# BT_2260 (Outer membrane protein Omp121), Bacteroides thetaiotaomicron [Q8A5H9]

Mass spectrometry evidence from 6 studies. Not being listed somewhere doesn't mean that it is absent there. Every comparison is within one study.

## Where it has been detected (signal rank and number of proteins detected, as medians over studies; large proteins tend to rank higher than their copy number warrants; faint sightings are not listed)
- cultured cells [rank 500 of 1900 (4 studies, 290 to 790)]
- cultured cells (Bacteroides thetaiotaomicron with Agathobacter rectalis) [rank 830 of 2000 (1 study)]

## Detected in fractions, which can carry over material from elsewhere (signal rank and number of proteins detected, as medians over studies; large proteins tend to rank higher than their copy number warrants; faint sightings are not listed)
- cultured cells, membranes [rank 53 of 3200 (1 study)]
- cultured cells, outer membrane vesicles [rank 30 of 760 (1 study)]

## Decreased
- egg-white protein vs glucose as sole carbon source [Bacteroides thetaiotaomicron VPI-5482 cultures in minimal medium]: 2.4-fold (n=3)
- bamH deletion vs wild type [total membrane fraction of Bacteroides thetaiotaomicron VPI-5482 cultured anaerobically in rich medium]: 2.7-fold (n=3)
- BT1221 (G6PDH) deletion vs wild type [whole cells of Bacteroides thetaiotaomicron VPI-5482]: 12-fold (n=6)
- rokA (glucokinase) deletion vs wild type [whole cells of Bacteroides thetaiotaomicron VPI-5482]: 7.5-fold (n=5)
- rokA deletion in ppGpp0 background vs ppGpp0 alone [whole cells of Bacteroides thetaiotaomicron VPI-5482]: 8.1-fold (n=6)